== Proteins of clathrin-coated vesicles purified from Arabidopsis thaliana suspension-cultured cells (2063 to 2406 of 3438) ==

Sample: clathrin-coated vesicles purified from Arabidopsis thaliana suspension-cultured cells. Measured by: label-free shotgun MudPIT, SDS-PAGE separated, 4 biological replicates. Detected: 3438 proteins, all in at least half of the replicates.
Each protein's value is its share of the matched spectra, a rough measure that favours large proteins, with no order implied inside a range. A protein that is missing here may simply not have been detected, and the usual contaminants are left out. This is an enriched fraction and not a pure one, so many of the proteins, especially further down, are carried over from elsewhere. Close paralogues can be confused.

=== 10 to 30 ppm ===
Oxalate--CoA ligase (AAE3) [Q9SMT7]: known location: cytoplasm; ABC transporter G family member 33 (ABCG33) [Q9ZUT8]: known location: membrane; Adenosine kinase 2 (ADK2) [Q9LZG0]: known location: cytoplasm; Protein argonaute 1 (AGO1) [O04379]: known location: cytoplasm; Aspartokinase 2, chloroplastic (AK2) [O23653]: known location: plastid and chloroplast; THO complex subunit 4C (ALY3) [Q94EH8]: known location: nucleus and nucleoplasm; Ammonium transporter 2 (AMT2) [Q9M6N7]: known location: cell membrane; Annexin D2 (ANN2) [Q9XEE2]: known location: cytoplasm and cytosol; Annexin D4 (ANN4) [Q9ZVJ6]; Amino acid transporter ANT1 (ANT1) [Q9SF09]: known location: endoplasmic reticulum; Allene oxide cyclase 3, chloroplastic (AOC3) [Q9LS01]: known location: plastid and chloroplast; Clathrin coat assembly protein AP180 (AP180) [Q9ZVN6]: known location: membrane and clathrin-coated pit.
AP3-complex subunit beta-A (AP3BA) [Q9M2T1]: known location: cytoplasm and Golgi; AP-3 complex subunit mu (AP3M) [F4I562]: known location: cytoplasm and Golgi; Anaphase-promoting complex subunit 7 (APC7) [Q8VY89]: known location: nucleus; Rac-like GTP-binding protein ARAC9 (ARAC9) [Q9XGU0]: known location: cytoplasm and membrane; Probable E3 ubiquitin-protein ligase ARI13 (ARI13) [Q9FFN9]; Probable E3 ubiquitin-protein ligase ARI8 (ARI8) [Q8W468]; Uncharacterized protein At1g02080 (At1g02080) [AT1G02080]; splicing factor Prp18 family protein (At1g03140) [AT1G03140]; Eukaryotic aspartyl protease family protein (AT1G03220.1); 1-aminocyclopropane-1-carboxylate oxidase homolog 4 (At1g03400) [Q94A78]; Ribosomal protein S18 (At1g07210) [AT1G07210]; Eukaryotic aspartyl protease family protein (At1g08210) [AT1G08210].
unknown protein (At1g08580) [AT1G08580]; ARM repeat superfamily protein (At1g13160) [AT1G13160]; RNA-binding (RRM/RBD/RNP motifs) family protein (At1g14340) [AT1G14340]; Uncharacterized membrane protein At1g16860 (At1g16860) [Q9FZ45]: known location: membrane; inter-alpha-trypsin inhibitor heavy chain-related (At1g19110) [AT1G19110]; RmlC-like jelly roll fold protein (At1g19130) [AT1G19130]; Leucine-rich repeat protein kinase family protein (At1g25320) [AT1G25320]; unknown protein (At1g28400) [AT1G28400]; unknown protein (At1g29530) [AT1G29530]; Elongation factor 1-delta 1 (At1g30230) [P48006]; Probable eukaryotic translation initiation factor 5-1 (At1g36730/At1g77840) [Q9C8F1]; sequence-specific DNA binding transcription factors (At1g43860) [AT1G43860].
Probable histone H2A.1 (At1g51060) [Q9C681]: known location: nucleus and chromosome; Protein kinase superfamily protein (At1g53050) [AT1G53050]; exocyst subunit exo70 family protein D2 (AT1G54090.1); Glycine-rich protein family (At1g64450) [AT1G64450]; FUNCTIONS IN: molecular_function unknown (At1g65020) [AT1G65020]; Zinc finger, C3HC4 type (RING finger) family protein (At1g68070) [AT1G68070]; Probable leucine-rich repeat receptor-like protein kinase At1g68400 (At1g68400) [Q9M9C5]: known location: cell membrane; Probable phosphoglucomutase, cytoplasmic 2 (At1g70730) [Q9SGC1]: known location: cytoplasm; AT1G70770.1; Ubiquitin carboxyl-terminal hydrolase family protein (At1g71850) [AT1G71850]; exocyst subunit exo70 family protein D1 (At1g72470) [AT1G72470]; Uncharacterized protein At1g76660 (At1g76660) [Q9SRE5].
Probable folate-biopterin transporter 3 (At1g79710) [Q9SQN2]: known location: membrane; Probable receptor-like protein kinase At1g80640 (At1g80640) [Q0V7T5]: known location: cell membrane; MAK10 homologue (At2g11000) [AT2G11000]; Small nuclear ribonucleoprotein family protein (AT2G18740.1); hydroxyproline-rich glycoprotein family protein (At2g18910) [AT2G18910]; tRNA/rRNA methyltransferase (SpoU) family protein (At2g19870) [AT2G19870]; CRS2-associated factor 1, chloroplastic (At2g20020) [Q9SL79]: known location: plastid and chloroplast; H/ACA ribonucleoprotein complex subunit 3-like protein (At2g20490) [Q93XX8]: known location: nucleus and nucleolus; Translocon-associated protein subunit alpha (At2g21160) [P45434]: known location: endoplasmic reticulum; Leucine-rich repeat protein kinase family protein (At2g27060) [AT2G27060]; Major facilitator superfamily protein (At2g28120) [AT2G28120]; Histone H1.2 (At2g30620) [P26569]: known location: nucleus and chromosome.
Pleckstrin homology (PH) domain-containing protein (At2g30880) [AT2G30880]; Uncharacterized protein (At2g34310) [AT2G34310]; Late embryogenesis abundant (LEA) hydroxyproline-rich glycoprotein family (At2g35460) [AT2G35460]; DExH-box ATP-dependent RNA helicase DExH1 (At2g35920) [F4ILR7]; Galactose oxidase/kelch repeat superfamily protein (AT2G36360); Probable receptor-like protein kinase At2g39360 (At2g39360) [O80623]: known location: cell membrane; Protein kinase superfamily protein (AT2G40120.1); PQ-loop repeat family protein / transmembrane family protein (At2g41050) [AT2G41050]; Alcohol dehydrogenase transcription factor Myb/SANT-like family protein (At2g44730) [AT2G44730]; Transducin/WD40 repeat-like superfamily protein (At2g46290) [AT2G46290]; Ribosomal protein L13 family protein (AT3G01790); tRNA (guanine(26)-N(2))-dimethyltransferase 2 (At3g02320) [Q9SRU7].
Transport protein particle (TRAPP) component (AT3G05000.1); ARM repeat superfamily protein (At3g08943) [AT3G08943]; MD-2-related lipid recognition domain-containing protein / ML domain-containing protein (AT3G11780); Defective in cullin neddylation protein (At3g12760) [AT3G12760]; Peroxisomal 2,4-dienoyl-CoA reductase [(3E)-enoyl-CoA-producing] (At3g12800) [Q9LTV6]: known location: peroxisome; Cwf15 / Cwc15 cell cycle control family protein (AT3G13200.1); unknown protein (At3g17740) [AT3G17740]; Bifunctional inhibitor/lipid-transfer protein/seed storage 2S albumin superfamily protein (At3g18280) [AT3G18280]; PIF / Ping-Pong family of plant transposases (At3g19120) [AT3G19120]; unknown protein (At3g19870) [AT3G19870]; Cell differentiation, Rcd1-like protein (At3g20800) [AT3G20800]; Probable methyltransferase PMT1 (At3g23300) [Q8H118]: known location: Golgi.
AGC (cAMP-dependent, cGMP-dependent and protein kinase C) kinase family protein (At3g23310) [AT3G23310]; Core-2/I-branching beta-1,6-N-acetylglucosaminyltransferase family protein (At3g24040) [AT3G24040]; Glutathione reductase, cytosolic (At3g24170) [P48641]: known location: cytoplasm; Alcohol dehydrogenase transcription factor Myb/SANT-like family protein (At3g24490) [AT3G24490]; RING/FYVE/PHD-type zinc finger family protein (At3g43230) [AT3G43230]; Spc97 / Spc98 family of spindle pole body (SBP) component (At3g43610) [AT3G43610]; Phox (PX) domain-containing protein (At3g48195) [AT3G48195]; RNA polymerase III subunit RPC82 family protein (At3g49000) [AT3G49000]; ser/arg-rich protein kinase 4 (AT3G53030.1); unknown protein (At3g56820) [AT3G56820]; embryo sac development arrest 7 (AT3G56990.1); Adaptin ear-binding coat-associated protein 1 NECAP-1 (At3g58600) [AT3G58600].
Protein of unknown function (DUF3133) (At3g61670) [AT3G61670]; Pentatricopeptide repeat-containing protein At3g62470, mitochondrial (At3g62470) [Q9LZP3]: known location: mitochondrion; ARM repeat superfamily protein (At3g62530) [AT3G62530]; Ras-related small GTP-binding family protein (At3g62560) [AT3G62560]; Protein kinase superfamily protein (AT4G01330); Ribosomal protein L7Ae/L30e/S12e/Gadd45 family protein (At4g01790) [AT4G01790]; unknown protein (AT4G02720.1); Probable protein phosphatase 2C 52 (At4g03415) [Q8GY60]; BTB/POZ domain-containing protein At4g08455 (At4g08455) [Q6DBN1]; Protein kinase superfamily protein (At4g10730) [AT4G10730]; unknown protein (At4g12070) [AT4G12070]; Protein of unknown function (DUF707) (At4g18530) [AT4G18530].
Transducin/WD40 repeat-like superfamily protein (At4g18905) [AT4G18905]; Glutathione S-transferase family protein (At4g19880) [AT4G19880]; FAM10 family protein At4g22670 (At4g22670) [Q93YR3]; Protein of unknown function (DUF1191) (At4g22900) [AT4G22900]; Probable inactive receptor kinase At4g23740 (At4g23740) [Q9SUQ3]: known location: membrane; INVOLVED IN: biological_process unknown (AT4G27010.2); nucleotide binding (At4g28450) [AT4G28450]; Alkaline-phosphatase-like family protein (At4g29680) [AT4G29680]; Coatomer subunit beta-1 (At4g31480) [Q9SV21]: known location: cytoplasm and Golgi; exocyst subunit exo70 family protein G1 (At4g31540) [AT4G31540]; Vacuolar import/degradation, Vid27-related protein (At4g33400) [AT4G33400]; Probable LRR receptor-like serine/threonine-protein kinase At4g36180 (At4g36180) [C0LGS2]: known location: cell membrane.
Phosphoglycerate mutase family protein (At4g38370) [AT4G38370]; AT4g39150/T22F8_50 (At4g39150) [AT4G39150]; SAP domain-containing protein (At4g39680) [AT4G39680]; DNAJ heat shock family protein (At5g01390) [AT5G01390]; Uncharacterized protein At5g02240 (At5g02240) [Q94EG6]; Thioredoxin family protein (AT5G03880.1); Probable methyltransferase PMT7 (At5g04060) [Q9LZA4]: known location: Golgi; Succinate--CoA ligase [ADP-forming] subunit alpha-1, mitochondrial (At5g08300) [P68209]: known location: mitochondrion; Pyruvate kinase family protein (AT5G08570.1); Enhancer of rudimentary homolog (At5g10810) [Q96319]; Ribosomal protein L19 family protein (At5g11750) [AT5G11750]; Translation initiation factor SUI1 family protein (At5g11900) [AT5G11900].
Leucine-rich repeat protein kinase family protein (At5g14210) [AT5G14210]; GDSL esterase/lipase At5g14450 (At5g14450) [Q9LY84]: known location: secreted; Adenine nucleotide alpha hydrolases-like superfamily protein (At5g14680) [AT5G14680]; Tetratricopeptide repeat (TPR)-like superfamily protein (AT5G16280.1); microfibrillar-associated protein-related (AT5G17900.1); alpha/beta-Hydrolases superfamily protein (AT5G19290.1); Core-2/I-branching beta-1,6-N-acetylglucosaminyltransferase family protein (At5g22070) [AT5G22070]; ZPR1 zinc-finger domain protein (At5g22480) [AT5G22480]; Serine--tRNA ligase, cytoplasmic (At5g27470) [Q39230]: known location: cytoplasm and cytosol; GDP-mannose 3,5-epimerase (At5g28840) [Q93VR3]; NagB/RpiA/CoA transferase-like superfamily protein (At5g38640) [AT5G38640]; Probable receptor-like protein kinase At5g38990 (At5g38990) [Q9FID9]: known location: membrane.
unknown protein (At5g40450) [AT5G40450]; unknown protein (AT5G42860.1); unknown protein (AT5G47020.1); 2-oxoglutarate (2OG) and Fe(II)-dependent oxygenase superfamily protein (At5g48020) [AT5G48020]; AT5G48240.1; unknown protein (At5g49210) [AT5G49210]; SIN-like family protein (At5g49530) [AT5G49530]; Probable RNA methyltransferase At5g51130 (At5g51130) [Q6NPC9]; Myosin heavy chain-related protein (At5g52280) [AT5G52280]; Galactose mutarotase-like superfamily protein (At5g57330) [AT5G57330]; Protein of unknown function, DUF593 (At5g57830) [AT5G57830]; E3 ubiquitin-protein ligase listerin (At5g58410) [Q9FGI1]: known location: cytoplasm and cytosol.
exocyst subunit exo70 family protein H7 (AT5G59730); E3 ubiquitin-protein ligase ATL6 (ATL6) [Q8RXX9]: known location: membrane; UDP-D-apiose/UDP-D-xylose synthase 2 (AXS2/AXS1) [Q9SGE0]: known location: cytoplasm; Adenine/guanine permease AZG1 (AZG1) [Q9SRK7]: known location: membrane; Beta-galactosidase 9 (BGAL9) [Q9SCV3]: known location: secreted and extracellular space; Brefeldin A-inhibited guanine nucleotide-exchange protein 2 (BIG2) [Q9LZX8]: known location: cytoplasm and cytosol; ATP-dependent helicase BRM (BRM) [Q6EVK6]: known location: nucleus; Chromatin structure-remodeling complex protein BSH (BSH) [P93045]: known location: nucleus; Staphylococcal-like nuclease CAN2 (CAN2) [F4IH31]: known location: cell membrane; Cycloartenol synthase (CAS1) [P38605]; DUF21 domain-containing protein At1g47330 (CBSDUF7) [Q8RY60]: known location: membrane; Ceramide kinase (CERK) [Q6USK2].
Basic endochitinase B (CHI-B) [P19171]: known location: vacuole; ISWI chromatin-remodeling complex ATPase CHR17 (CHR17) [F4JY24]: known location: nucleus; Thioredoxin-like protein CITRX, chloroplastic (CITRX) [Q9M7X9]: known location: plastid and chloroplast; Cyclin-dependent kinases regulatory subunit 2 (CKS2) [Q9SJJ5]; Probable methyltransferase At1g29790 (CLSC5) [Q8RWB7]: known location: Golgi; Calcium-dependent protein kinase 30 (CPK30) [Q9SSF8]: known location: membrane; Chaperonin 60 subunit beta 3, chloroplastic (CPN60B3) [C0Z361]: known location: plastid and chloroplast; Cleavage and polyadenylation specificity factor subunit 3-I (CPSF73-I) [Q9C952]: known location: nucleus; Magnesium-protoporphyrin IX monomethyl ester [oxidative] cyclase, chloroplastic (CRD1) [Q9M591]: known location: plastid and chloroplast; CDPK-related kinase 7 (CRK7) [Q9LET1]: known location: membrane; Probable serine/threonine-protein kinase CST (CST) [P27450]: known location: cell membrane and nucleus; Chitinase-like protein 1 (CTL1) [Q9MA41]: known location: secreted.
Sterol 14-demethylase (CYP51G1) [Q9SAA9]: known location: membrane; DEK domain-containing chromatin-associated protein 1 (DEK1) [Q9SMM8]: known location: nucleus and nucleolus; DEK domain-containing chromatin-associated protein 2 (DEK2) [Q84JB7]: known location: nucleus and nucleolus; Ribosomal RNA small subunit methyltransferase (DIM1A) [O22268]: known location: nucleus and nucleolus; Protein EIN4 (EIN4) [Q9ZTP3]: known location: endoplasmic reticulum; Eukaryotic translation initiation factor 5A-2 (ELF5A-2) [Q93VP3]: known location: cytoplasm and nucleus; Arginine--tRNA ligase, chloroplastic/mitochondrial (EMB1027) [O23247]: known location: plastid and chloroplast; Expansin-A4 (EXPA4) [O48818]: known location: secreted and cell wall; Farnesylcysteine lyase (FCLY) [P57681]: known location: lysosome; LRR receptor-like serine/threonine-protein kinase FEI 1 (FEI1) [C0LGF4]: known location: cell membrane; Ferritin-2, chloroplastic (FER2) [Q9SRL5]: known location: plastid and chloroplast; Bifunctional protein FolD 2 (FOLD2) [Q9LHH7].
FT-interacting protein 3 (FTIP3) [Q9M2R0]: known location: endoplasmic reticulum and cytoplasm; Cell division protein FtsZ homolog 2-1, chloroplastic (FTSZ2-1) [O82533]: known location: plastid and chloroplast; Flowering time control protein FY (FY) [Q6NLV4]: known location: nucleus; Glutamate dehydrogenase 2 (GDH2) [Q38946]: known location: mitochondrion; Glycerophosphodiester phosphodiesterase GDPDL1 (GDPDL1) [Q7Y208]: known location: cell membrane; ATPase GET3C (GET3C) [Q5XF80]: known location: mitochondrion; Glutathione S-transferase L3 (GSTL3) [Q9LZ06]: known location: cytoplasm and cytosol; Protein HYPER-SENSITIVITY-RELATED 4 (HSR4) [Q8VZG2]: known location: membrane; HVA22-like protein c (HVA22C) [Q9S784]: known location: membrane; Chromatin-remodeling ATPase INO80 (INO80) [Q8RXS6]: known location: nucleus; Type I inositol polyphosphate 5-phosphatase 1 (IP5P1) [Q84MA2]; Probable serine/threonine protein kinase IREH1 (IREH1) [F4J6F6].
DExH-box ATP-dependent RNA helicase DExH15 chloroplastic (ISE2) [B9DFG3]: known location: plastid and chloroplast; Inositol-tetrakisphosphate 1-kinase 1 (ITPK1) [Q9SBA5]; SNF1-related protein kinase catalytic subunit alpha KIN11 (KIN11) [P92958]: known location: plastid and chloroplast; Kinesin-like protein KIN-14A (KIN14A) [Q9LX99]: known location: nucleus and cytoplasm; SNF1-related protein kinase regulatory subunit beta-2 (KINB2) [Q9SCY5]: known location: cell membrane; Protein KTI12 homolog (KTI12) [Q9LMH0]: known location: cytoplasm and nucleus; Long chain acyl-CoA synthetase 6, peroxisomal (LACS6) [Q8LPS1]: known location: peroxisome and glyoxysome membrane; Leucine aminopeptidase 2, chloroplastic (LAP2) [Q944P7]: known location: plastid and chloroplast; La-related protein 6B (LARP6B) [O80567]: known location: nucleus; Probable L-type lectin-domain containing receptor kinase VII.2 (LECRK72) [O49445]: known location: cell membrane; Probable L-type lectin-domain containing receptor kinase S.7 (LECRKS7) [Q9FHG4]: known location: cell membrane; Leucine aminopeptidase (LKHA4) [Q9FY49]: known location: cytoplasm.
Multicopper oxidase LPR2 (LPR2) [Q949X9]: known location: endoplasmic reticulum; LEAF RUST 10 DISEASE-RESISTANCE LOCUS RECEPTOR-LIKE PROTEIN KINASE-like 1.4 (LRK10L-1.4) [F4HQ17]: known location: cell membrane; Protein MAEA homolog (MAEA) [Q9M2V9]: known location: cytoplasm; Methionine aminopeptidase 2B (MAP2B) [Q56Y85]: known location: cytoplasm; Protein MID1-COMPLEMENTING ACTIVITY 1 (MCA1) [Q8L7E9]: known location: cell membrane; Membrane protein of ER body-like protein (MEBL) [Q8LPT3]: known location: endoplasmic reticulum; Putative methylesterase 14, chloroplastic (MES14) [Q9FVW3]: known location: plastid and chloroplast; Monooxygenase 2 (MO2) [O81816]; MOB kinase activator-like 1A (MOB1A) [Q9FHI1]: known location: nucleus and cell membrane; Vacuolar fusion protein MON1 homolog (MON1) [Q9SKN1]: known location: endosome and prevacuolar compartment; Protein MOR1 (MOR1) [Q94FN2]: known location: cytoplasm and cytoskeleton; Pre-mRNA-splicing factor SPF27 homolog (MOS4) [Q949S9]: known location: nucleus.
Mitochondrial phosphate carrier protein 3, mitochondrial (MPT3) [Q9FMU6]: known location: mitochondrion; Membrane steroid-binding protein 2 (MSBP2) [Q9M2Z4]: known location: cell membrane; Metal tolerance protein 1 (MTP1) [Q9ZT63]: known location: vacuole; Membrane-anchored ubiquitin-fold protein 3 (MUB3) [Q9SW27]: known location: cell membrane; N-terminal acetyltransferase A complex catalytic subunit NAA10 (NAA10) [Q9FKI4]; Small ribosomal subunit protein uS11m (NFD3) [Q8VZT8]: known location: mitochondrion; NDR1/HIN1-like protein 12 (NHL12) [Q9SJ54]: known location: cell membrane; Nitrate reductase [NADH] 2 (NIA2) [P11035]; Protein NPG1 (NPG1) [Q8GZN1]; Metal transporter Nramp4 (NRAMP4) [Q9FN18]: known location: vacuole; DNA-directed RNA polymerase III subunit 1 (NRPC1) [F4JXF9]: known location: nucleus; MACPF domain-containing protein NSL1 (NSL1) [Q9SGN6].
Nuclear-pore anchor (NUA) [A4GSN8]: known location: nucleus and nuclear pore complex; Nuclear pore complex protein NUP214 (NUP214) [F4I1T7]: known location: nucleus and nuclear pore complex; Nuclear pore complex protein NUP88 (NUP88) [Q9FFK6]: known location: nucleus and nuclear pore complex; Dolichyl-diphosphooligosaccharide--protein glycosyltransferase subunit 1B (OST1B) [Q9ZUA0]: known location: endoplasmic reticulum; Proteasome subunit alpha type-5-A (PAE1) [O81149]: known location: cytoplasm and nucleus; Proteasome subunit alpha type-1-A (PAF1) [P34066]: known location: cytoplasm and nucleus; Probable plastid-lipid-associated protein 8, chloroplastic (PAP8) [Q941D3]: known location: plastid and chloroplast; Probable protein S-acyltransferase 6 (PAT06) [Q9FLM3]: known location: cell membrane; Probable protein S-acyltransferase 9 (PAT09) [Q8VYS8]: known location: cell membrane; Proteasome subunit beta type-1 (PBF1) [P42742]: known location: cytoplasm and nucleus; Proteasome subunit beta type-4 (PBG1) [Q7DLR9]: known location: cytoplasm and nucleus; Serine/threonine-protein kinase PBL36 (PBL36) [F4J0D2]: known location: cell membrane.
Probable serine/threonine-protein kinase PBL8 (PBL8) [Q8GXZ3]: known location: cell membrane; Serine/threonine-protein kinase PCRK2 (PCRK2) [Q9LZF8]: known location: cell membrane; Plasmodesmata-located protein 3 (PDLP3) [O22784]: known location: cell membrane and cell junction; Pyridoxal 5'-phosphate synthase subunit PDX1.3 (PDX13) [Q8L940]: known location: cytoplasm and cell membrane; Protein PELOTA 1 (PEL1) [Q9ZT87]: known location: cytoplasm and nucleus; Peroxidase 42 (PER42) [Q9SB81]: known location: secreted; Peroxidase 71 (PER71) [Q43387]: known location: secreted; Proline-rich receptor-like protein kinase PERK10 (PERK10) [Q9C660]: known location: cell membrane; Proline-rich receptor-like protein kinase PERK4 (PERK4) [Q9ZNQ8]: known location: cell membrane; Pyrophosphate--fructose 6-phosphate 1-phosphotransferase subunit beta 1 (PFP-BETA1) [Q8W4M5]: known location: cytoplasm; 6-phosphogluconate dehydrogenase, decarboxylating 2 (PGD2) [Q9FWA3]: known location: cytoplasm and cytosol; Polygalacturonase inhibitor 1 (PGIP1) [Q9M5J9]: known location: secreted and cell wall.
Phosphate transporter PHO1 homolog 7 (PHO1-H7) [Q6R8G3]: known location: cell membrane; Protein PIN-LIKES 6 (PILS6) [Q9LZN2]: known location: endoplasmic reticulum; Auxin efflux carrier component 6 (PIN6) [Q9SQH6]: known location: endoplasmic reticulum; CHD3-type chromatin-remodeling factor PICKLE (PKL) [Q9S775]: known location: nucleus; BTB/POZ domain-containing protein POB1 (POB1) [Q9FPW6]; Potassium transporter 4 (POT4) [Q9LD18]: known location: cell membrane; Serine/threonine-protein phosphatase PP2A-4 catalytic subunit (PP2A4) [P48578]: known location: cytoplasm; Proton pump-interactor 1 (PPI1) [O23144]: known location: cell membrane and endoplasmic reticulum; Pyrroline-5-carboxylate reductase (PROC1) [P54904]: known location: cytoplasm; Protein PSK SIMULATOR 1 (PSI1) [Q9XID5]: known location: nucleus; U-box domain-containing protein 13 (PUB13) [Q9SNC6]: known location: nucleus and cytoplasm; Probable purine permease 18 (PUP18) [Q9C508]: known location: membrane.
Plant UBX domain-containing protein 10 (PUX10) [Q9M0N1]; Leucine-rich repeat receptor-like protein kinase PXC2 (PXC2) [Q9LZV7]: known location: cell membrane; Dihydroorotate dehydrogenase (quinone), mitochondrial (PYRD) [P32746]: known location: mitochondrion; Small ribosomal subunit protein RACK1z (RACK1A) [O24456]: known location: cytoplasm and nucleus; DNA repair protein RAD5A (RAD5A) [Q9FNI6]: known location: nucleus; Ran-binding protein 1 homolog a (RANBP1A) [Q9LMK7]: known location: nucleus and nuclear pore complex; Protein REDUCED CHLOROPLAST COVERAGE 1 (REC1) [F4HS99]: known location: nucleus and cytoplasm; Protein RETICULATA-RELATED 4, chloroplastic (RER4) [Q94CJ5]: known location: plastid and chloroplast; Replication factor C subunit 2 (RFC2) [Q9CAM7]: known location: nucleus; DEAD-box ATP-dependent RNA helicase 13 (RH13) [Q93Y39]; DEAD-box ATP-dependent RNA helicase 22 (RH22) [Q944S1]; DEAD-box ATP-dependent RNA helicase 25 (RH25) [Q94C75].
DEAD-box ATP-dependent RNA helicase 34 (RH34) [Q9C8J1]: known location: nucleus and nucleolus; DEAD-box ATP-dependent RNA helicase 40 (RH40) [Q9SQV1]: known location: nucleus; Probable LRR receptor-like serine/threonine-protein kinase RPK1 (RPK1) [Q9ZRF9]: known location: cell membrane; Large ribosomal subunit protein bL21c (RPL21) [P51412]: known location: plastid and chloroplast; Large ribosomal subunit protein uL5c (RPL5) [O04603]: known location: plastid and chloroplast; DNA-directed RNA polymerase subunit beta'' (rpoC2) [P56764]: known location: plastid and chloroplast; Disease resistance protein RPP8 (RPP8) [Q8W4J9]: known location: cell membrane; Small ribosomal subunit protein eS10z (RPS10A/RPS10C) [Q9SW09]: known location: cytoplasm; Small ribosomal subunit protein uS11c (rps11) [P56802]: known location: plastid and chloroplast; Small ribosomal subunit protein uS12cz/uS12cy (rps12-A) [P62126]: known location: plastid and chloroplast; Small ribosomal subunit protein uS11x (RPS14C) [P42036]: known location: cytoplasm; Small ribosomal subunit protein uS8mz (RPS15AB) [O82205]: known location: mitochondrion.
Small ribosomal subunit protein uS10y (RPS20B) [Q9STY6]; Small ribosomal subunit protein eS25w (RPS25E) [Q9T029]; Small ribosomal subunit protein eS28z/eS28y (RPS28A) [Q9SR73]; Small ribosomal subunit protein uS7cz/uS7cy (rps7-A) [P61841]: known location: plastid and chloroplast; Small ribosomal subunit protein uS8c (rps8) [P56801]: known location: plastid and chloroplast; Small ribosomal subunit protein uS9c (RPS9) [Q9XJ27]: known location: plastid and chloroplast; Ubiquitin-NEDD8-like protein RUB1 (RUB1) [Q9SHE7]: known location: cytoplasm and nucleus; Glycine-rich RNA-binding protein RZ1C (RZ1C) [Q8RWN5]: known location: nucleus; Secretory carrier-associated membrane protein 5 (SCAMP5) [Q9SXA5]: known location: cell membrane and cytoplasmic vesicle; G-type lectin S-receptor-like serine/threonine-protein kinase SD1-29 (SD129) [O64782]: known location: cell membrane; Probable arabinose 5-phosphate isomerase (SETH3) [Q9M1T1]; Serine hydroxymethyltransferase 1, mitochondrial (SHM1) [Q9SZJ5]: known location: mitochondrion and cytoplasm.
Leucine-rich repeat receptor-like serine/threonine-protein kinase SKM1 (SKM1) [O82318]: known location: cell membrane; Paired amphipathic helix protein Sin3-like 2 (SNL2) [Q9LFQ3]: known location: nucleus; Carboxylesterase SOBER1 (SOBER1) [Q84WK4]; Leucine-rich repeat receptor-like serine/threonine/tyrosine-protein kinase SOBIR1 (SOBIR1) [Q9SKB2]: known location: cell membrane; Protein SPIRRIG (SPI) [F4HZB2]: known location: cytoplasm and p-body; Serine/arginine-rich splicing factor SR45 (SR45) [Q9SEE9]: known location: nucleus and nucleoplasm; Protein SRC2 homolog (SRC2) [O04023]: known location: endoplasmic reticulum and protein storage vacuole membrane; Signal recognition particle subunit SRP54 3 (SRP-54C) [P49967]: known location: cytoplasm and endoplasmic reticulum; Sucrose synthase 4 (SUS4) [Q9LXL5]; Chromatin structure-remodeling complex protein SYD (SYD) [F4IHS2]: known location: cytoplasm and nucleus; Syntaxin-52 (SYP52) [Q94KK7]: known location: Golgi and prevacuolar compartment membrane; THO complex subunit 3 (THO3) [Q9FKT5]: known location: nucleus.
THO complex subunit 5A (THO5A) [F4HRC1]: known location: nucleus; THO complex subunit 6 (THO6) [Q8L4M1]: known location: nucleus; Transmembrane 9 superfamily member 10 (TMN10) [Q8RWW1]: known location: endosome membrane and Golgi; Transmembrane 9 superfamily member 3 (TMN3) [Q9ZPS7]: known location: endosome membrane and Golgi; Transmembrane 9 superfamily member 7 (TMN7) [Q9LIC2]: known location: endosome membrane and Golgi; TOM1-like protein 4 (TOL4) [Q6NQK0]: known location: cytoplasm and membrane; Tetraspanin-20 (TOM2AH1) [Q9SVU4]: known location: membrane and vacuole; Serine/threonine-protein phosphatase PP1 isozyme 5 (TOPP5) [P48485]: known location: nucleus and cytoplasm; tRNA (carboxymethyluridine(34)-5-O)-methyltransferase (TRM9) [Q94A09]; Ribonuclease TUDOR 1 (TSN1) [Q8VZG7]: known location: cytoplasm and cytoplasmic granule; U2 small nuclear ribonucleoprotein B'' (U2B'') [O22922]: known location: nucleus and cajal body; Bifunctional UDP-glucose 4-epimerase and UDP-xylose 4-epimerase 3 (UGE3) [Q8LDN8].
UTP--glucose-1-phosphate uridylyltransferase 1 (UGP1) [P57751]: known location: cytoplasm; Uridine kinase-like protein 3 (UKL3) [Q8VYB2]; 3-oxo-Delta(4,5)-steroid 5-beta-reductase (VEP1) [Q9STX2]; Vacuolar protein sorting-associated protein 2 homolog 1 (VPS2.1) [Q9SKI2]: known location: endosome; WD repeat-containing protein 26 homolog (WDR26) [Q9FNN2]: known location: cytoplasm; Xyloglucan endotransglucosylase/hydrolase protein 4 (XTH4) [Q39099]: known location: secreted and cell wall; Metal-nicotianamine transporter YSL1 (YSL1) [Q6R3L0]: known location: membrane; Probable metal-nicotianamine transporter YSL6 (YSL6) [Q6R3K6]: known location: membrane.